Mus musculus Diacylglycerol lipase-beta (Daglb)

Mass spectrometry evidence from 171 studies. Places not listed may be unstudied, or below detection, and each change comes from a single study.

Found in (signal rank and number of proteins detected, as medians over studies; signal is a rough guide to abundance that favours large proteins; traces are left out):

• germinal vesicle oocytes — rank 250 of 3800 (2 studies)
• late 2-cell embryo — rank 310 of 5200 (2 studies)
• late 1-cell embryo — rank 330 of 5200 (2 studies)
• MII oocytes — rank 310 of 3800 (4 studies, 260 to 340)
• mini-oocytes — rank 450 of 6000 (1 study)
• oocytes — rank 310 of 2800 (6 studies, 80 to 2100)
• metaphase II oocytes — rank 260 of 1600 (1 study)
• 4-cell embryo — rank 280 of 1700 (4 studies, 220 to 320)
• 2-cell embryo — rank 300 of 1800 (2 studies, 290 to 310)
• full-grown oocytes — rank 390 of 3200 (2 studies, 390 to 400)
• 1-cell embryo — rank 340 of 2000 (2 studies, 280 to 400)
• 8-cell embryo — rank 330 of 1900 (4 studies, 230 to 370)
• morula — rank 400 of 2400 (4 studies, 250 to 1000)
• oocytes and preimplantation embryos — rank 450 of 2600 (1 study)
• gonadal white adipocytes — rank 810 of 7600 (1 study)
• cultured microglia — rank 1100 of 7000 (1 study)
• blastocyst — rank 770 of 3100 (4 studies, 520 to 1800)
• liver-recruited macrophages — rank 1000 of 4600 (1 study)
• microglia — rank 1300 of 6100 (8 studies, middle half 730 to 2500)
• preosteoclasts — rank 1500 of 5600 (1 study)
• blood myeloid cells — rank 1600 of 6000 (1 study)
• bone marrow-derived macrophages — rank 1800 of 6100 (9 studies, middle half 1400 to 2100)
• visceral adipose tissue — rank 2500 of 8700 (1 study)
• bone marrow-derived dendritic cells — rank 1400 of 2900 (2 studies, 1200 to 1700)
• spinal cord macrophages — rank 2600 of 8400 (1 study)
• nucleus pulposus — rank 1900 of 4300 (1 study)
• splenic red pulp macrophages — rank 2400 of 6400 (1 study)
• bone marrow-derived dendritic cells (Mus musculus with Murine coronavirus) — rank 1500 of 2600 (1 study)
• peritoneal macrophages — rank 2600 of 6800 (1 study)
• J774A.1 cells — rank 2600 of 5900 (1 study)
• cortex — rank 2800 of 6700 (1 study)
• retina — rank 3000 of 7300 (1 study)
• alveolar macrophages — rank 2200 of 4000 (1 study)
• AML cells — rank 2700 of 5600 (1 study)
• epididymal white adipose tissue — rank 2800 of 6200 (3 studies, 2500 to 3900)
• bone marrow neutrophils — rank 2300 of 4100 (2 studies, 1900 to 2700)
• bone marrow inflammatory monocytes — rank 3000 of 6700 (1 study)
• IMG microglial cells — rank 3200 of 7700 (2 studies, 2700 to 3800)
• bone marrow — rank 2800 of 5800 (2 studies, 1400 to 4200)
• hippocampal neurons — rank 3300 of 8000 (1 study)
• immortalized bone marrow-derived macrophages — rank 2700 of 5400 (2 studies, 2600 to 2800)
• colon epithelial cells — rank 3100 of 6800 (3 studies, 2000 to 3100)
• bone marrow monocytes — rank 2400 of 4100 (1 study)
• subcutaneous adipose tissue — rank 3500 of 8700 (1 study)
• calvaria — rank 2600 of 4600 (1 study)
• subcutaneous white adipose tissue — rank 3200 of 6900 (2 studies, 3100 to 3400)
• thoracic aorta — rank 3500 of 7900 (1 study)
• N9 microglia — rank 3100 of 6300 (1 study)
• Hoxb8-derived neutrophils — rank 2500 of 3900 (1 study)
• lung neutrophils — rank 2600 of 4200 (1 study)
• immortalized macrophages — rank 2800 of 4900 (1 study)
• brain endothelial cells — rank 3200 of 6400 (2 studies, 1400 to 5100)
• striatum — rank 3700 of 8300 (2 studies, 3200 to 4200)
• BV-2 cells — rank 3400 of 7100 (2 studies, 2900 to 4000)
• colon epithelium (Mus musculus with Citrobacter rodentium) — rank 3300 of 6300 (1 study)
• B cells — rank 3600 of 7500 (1 study)
• MH22a cells — rank 3300 of 6300 (1 study)
• primary neurons — rank 4000 of 9200 (1 study)
• thalamus — rank 4000 of 8800 (1 study)
• BMA3.1A7 cells — rank 3200 of 5500 (1 study)
• diaphragm — rank 3400 of 6100 (1 study)
• RAW264.7 cells — rank 3100 of 5300 (3 studies, 2700 to 3300)
• mast cells — rank 3500 of 6600 (1 study)
• hippocampus — rank 3200 of 5200 (7 studies, 1600 to 4700)
• forearm bone — rank 3600 of 6400 (1 study)
• cerebellum — rank 3400 of 5500 (1 study)
• cortical GFP-negative cells — rank 3100 of 4700 (1 study)
• Neuro-2a cells — rank 3900 of 7200 (2 studies, 3300 to 4600)
• lung — rank 4200 of 7900 (7 studies, 2100 to 5700)
• brown adipose tissue — rank 3800 of 6600 (2 studies, 3200 to 4400)
• MutuDC cells — rank 3800 of 6400 (1 study)
• femur — rank 3800 of 6200 (1 study)
• kidney — rank 5000 of 11000 (1 study)
• pelvis — rank 3900 of 6100 (1 study)
• ovary — rank 4100 of 6900 (2 studies, 4000 to 4300)
• brain — rank 4000 of 6600 (11 studies, middle half 3600 to 4800)
• spleen — rank 4600 of 8300 (5 studies, 4300 to 5200)
• hepatocytes — rank 4400 of 7700 (2 studies, 4300 to 4500)
• liver — rank 4100 of 6500 (16 studies, middle half 3200 to 4500)
• MIN6 cells — rank 4600 of 8300 (1 study)
• intestine — rank 4500 of 7800 (2 studies, 3800 to 5100)
• lung adenocarcinoma cells — rank 3900 of 5500 (1 study)
• NSC-34 cells — rank 4200 of 6300 (1 study)
• cortical astrocytes — rank 4200 of 6500 (1 study)
• colon — rank 5100 of 9400 (2 studies, 4500 to 5700)
• embryonic fibroblasts — rank 4600 of 7300 (4 studies, 2600 to 5700)
• cerebral cortex — rank 4500 of 6900 (4 studies, 3100 to 4900)
• sciatic nerve — rank 4500 of 6700 (2 studies, 4400 to 4600)
• prefrontal cortex — rank 4400 of 6300 (2 studies, 4300 to 4400)
• intestinal epithelial cells — rank 4700 of 7300 (1 study)
• kidney glomerulus — rank 5200 of 8800 (1 study)
• ML-1 cells — rank 4700 of 7000 (1 study)
• small intestine — rank 4700 of 6900 (1 study)
• B16-F10 cells — rank 4900 of 7400 (1 study)
• spinal cord stem cell cultures — rank 5100 of 7700 (1 study)
• pancreas — rank 5300 of 7900 (1 study)
• glomeruli — rank 6700 of 9700 (1 study)

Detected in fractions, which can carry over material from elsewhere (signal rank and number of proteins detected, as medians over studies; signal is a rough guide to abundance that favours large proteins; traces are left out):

• gonadal white adipocytes, culture medium — rank 1400 of 6900 (1 study)
• bone marrow, membranes — rank 1800 of 8500 (1 study)

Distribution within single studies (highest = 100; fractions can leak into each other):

• late 2-cell embryo 100, 4-cell embryo 97, late 1-cell embryo 95, MII oocytes 90, down to blastocyst 34
• cultured microglia 100, microglia 51, BV-2 cells 16
• brain 100, liver 68, kidney 43
• fractions of 4T1 cells: motile vesicles 100, 2800 g pellet 89, blebbisomes 65, large extracellular vesicles 45, down to small extracellular vesicles 37

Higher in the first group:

• obese vs lean mice, ultracentrifugation-isolated AdEVs, in adipocyte-derived extracellular vesicles from epididymal white adipose tissue of male C57BL/6J mice, isolated by ultracentrifugation: 1.8-fold (n=4)
• obese vs lean mice, SEC-isolated AdEVs, in adipocyte-derived extracellular vesicles from epididymal white adipose tissue of male C57BL/6J mice, isolated by size-exclusion chromatography: 2.6-fold (n=4)
• anti-CD40 + IL-4 (40 h) vs naive, in B cells purified from lymph nodes of adult C57BL/6 mice: 1.6-fold (n=3)
• anti-IgM + IL-4 (40 h) vs naive, in B cells purified from lymph nodes of adult C57BL/6 mice: 1.6-fold (n=3)
• 4 weeks vs 1 week of age, in brain of C57BL/6J mice: 1.7-fold (n=9)
• wild-type C. rodentium-attached cells (6 dpi) vs uninfected, in EpCAM+ colonic epithelial cells sorted from distal colon of C57BL/6 mice: 2.9-fold (n=3)
• CRM12 C. rodentium-attached cells (6 dpi) vs uninfected, in EpCAM+ colonic epithelial cells sorted from distal colon of C57BL/6 mice: 2.6-fold (n=3)
• lysolecithin lesion at 7 dpi vs no injection, in corpus callosum of mice: 2.2-fold (n=4)
• lysolecithin lesion at 14 dpi vs no injection, in corpus callosum of mice: 2.2-fold (n=5)
• day 3 vs day 0 of reprogramming, wild-type, in mouse embryonic fibroblasts and early iPSC colonies during reprogramming with Yamanaka factors: 2.2-fold (n=3)
• Rbm20 R636Q knock-in vs wild type, in NP-40 soluble fraction of left ventricles of 14-17 week old mice: 1.4-fold (n=6)
• day 4 neutrophils vs day 0 progenitors, control cells, in neutrophils differentiated from mouse Hoxb8 cells for 4 days vs mouse Hoxb8 cell-derived progenitors, before differentiation: 4-fold (n=3)
• wild-type Citrobacter rodentium infection vs uninfected, in intestinal epithelial cells isolated from the colon of mice: 1.7-fold (n=2)
• 4 weeks vs 1 week of age, in kidney of C57BL/6J mice: 1.8-fold (n=10)
• liver-specific Uox knockout vs control, in kidney of mice with hepatocyte-specific Uox deletion and control mice: 1.6-fold (n=6)
• Slc6a6 (TauT) knockout vs wild type, in Lin-negative leukemia stem cells sorted from spleens of leukemic mice: 1.6-fold (n=5)
• high-fat diet with ethanol in drinking water vs untreated, in peptidisc membrane protein library from liver of mice: 3.3-fold (n=3)
• hepatocyte-specific Atg7 knockout vs control, in cytoplasmic fraction of livers from 3-month-old C57BL/6 mice: 1.7-fold
• hepatocyte Atg7 knockout with p62 S351A vs control, in cytoplasmic fraction of livers from 3-month-old C57BL/6 mice: 1.8-fold
• Nedd4-2 conditional knockout vs control, both on vehicle food, in lungs of adult mice with doxycycline-inducible Nedd4-2 deletion in lung epithelial cells and littermate controls: 1.8-fold (n=8)
• bleomycin-induced fibrosis at day 28 vs healthy day 0, in lung tissue of mice: 1.9-fold (n=4)
• bleomycin vs saline, in Vcan heterozygous mice, in lung tissue of mice: 2.9-fold (n=3)
• osmotic stress (sucrose 450 mosm/L, 24 h) vs control medium, both mock transfected, in mouse embryonic fibroblast (MEF) cells: 4.1-fold (n=5)
• postnatal day 5 vs day 2, in oocytes isolated from mouse ovaries: 6.6-fold (n=6)
• postnatal day 15 vs day 10, in oocytes isolated from mouse ovaries: 1.6-fold (n=6)
• beta-cell Vps41 knockout vs floxed control, in pancreatic islets of female mice: 2.6-fold (n=3)
• Pkp2 conditional knockout vs control, in right ventricle of mice: 1.5-fold (n=5)
• high-fat diet vs control diet, in visceral white adipose tissue of adult male C57BL/6 mice: 1.9-fold (n=6)

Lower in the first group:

• TLR9 ligand added vs none, in wild-type B cells stimulated with anti-IgM and anti-CD40, in splenic CD23+ B cells from mice, purified and stimulated in vitro: 1.4-fold (n=4)
• TLR9 ligand added vs none, in Rock1 knockout B cells stimulated with anti-IgM and anti-CD40, in splenic CD23+ B cells from mice, purified and stimulated in vitro: 1.3-fold (n=4)
• blastocyst vs full-grown oocyte, in blastocysts from C57BL/6J female x PWK/PhJ male mice, cultured in vitro from 8-cell embryos vs full-grown oocytes of C57BL/6J female mice: 16-fold (n=2)
• Clpp knockout vs control, both with non-targeting siRNA, in immortalized mouse embryonic fibroblasts: quantified only in control (n=3)
• Clpp knockout plus Lonp1 knockdown vs control, in immortalized mouse embryonic fibroblasts: quantified only in control (n=3)
• LPS (24 h) vs untreated, in wild type cells, in immortalized adult-derived mouse microglial (IMG) cells: 1.6-fold (n=3)
• LPS (24 h) vs untreated, in Kdm5b knockout cells, in immortalized adult-derived mouse microglial (IMG) cells: 1.7-fold (n=3)
• extracellular Kdo2-lipid A (1 ng/mL, 24 h) vs untreated, in immortalized bone-marrow-derived macrophages from mice: 3.7-fold (n=3)
• Pam3CSK4 priming then transfected Kdo2-lipid A vs untreated, in immortalized bone-marrow-derived macrophages from mice: 2.2-fold (n=3)
• Pam3CSK4 priming then transfected lipid IVa vs untreated, in immortalized bone-marrow-derived macrophages from mice: 2.9-fold (n=3)
• LPS (24 h) vs untreated, in immortalized mouse macrophages (wild type): 1.7-fold (n=3)
• LPS (6 h) vs untreated, in MARCKS knockout cells, in immortalized mouse macrophages with CRISPR MARCKS knockout: 3.3-fold (n=3)
• LPS (24 h) vs untreated, in MARCKS knockout cells, in immortalized mouse macrophages with CRISPR MARCKS knockout: 2-fold (n=3)
• liver-specific Lonp1 knockout vs wild type, in liver of mice: 1.7-fold (n=3)
• pirfenidone vs vehicle in Nedd4-2 conditional knockout mice, in lungs of adult mice with doxycycline-inducible Nedd4-2 deletion in lung epithelial cells and littermate controls: 1.9-fold (n=8)
• Neisseria OMVs (50 µg/mL, 24 h) vs PBS, in mouse macrophages in culture: 1.6-fold (n=3)
• tirapazamine-resistant subline (kept in 5 µM tirapazamine) vs parental line, in mouse MH22a hepatoma cells: 1.3-fold (n=3)
• CpG vs mock, in MutuDC dendritic cell line from mouse: 1.8-fold (n=3)

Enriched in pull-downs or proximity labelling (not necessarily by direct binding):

• hydroxylamine-treated vs no-hydroxylamine control, untreated cells, in acyl-biotin exchange pull-downs from immortalized mouse bone marrow-derived macrophages: 21-fold (n=3)
• hydroxylamine-treated vs no-hydroxylamine control, LPS-stimulated cells, in acyl-biotin exchange pull-downs from immortalized mouse bone marrow-derived macrophages: 13-fold (n=3)
• TMEM192-3xHA anti-HA LysoIP vs untagged background, cells without human APOE, in anti-HA lysosome immunoprecipitates from mouse Neuro-2a neuroblastoma cells: 7.1-fold (n=3)
• TMEM192-3xHA anti-HA LysoIP vs untagged background, cells expressing human APOE4, in anti-HA lysosome immunoprecipitates from mouse Neuro-2a neuroblastoma cells: 7.7-fold (n=3)

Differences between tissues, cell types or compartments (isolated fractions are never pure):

• MoVes vs small EVs, in extracellular vesicles from mouse 4T1 breast cancer cells: 3-fold higher (n=3)
• MoVes vs large EVs, in extracellular vesicles from mouse 4T1 breast cancer cells: 1.7-fold higher (n=3)
• kidney vs brain, in Mus musculus: 2.4-fold lower (n=2)
• liver vs brain, in Mus musculus: 1.5-fold lower (n=2)

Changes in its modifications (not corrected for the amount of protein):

• S575 phosphorylation (Q91WC9): human ULK1 re-expression vs vector control, both starved in HBSS, in ULK1/ULK2 double knockout mouse embryonic fibroblasts: 5.5-fold higher (n=5)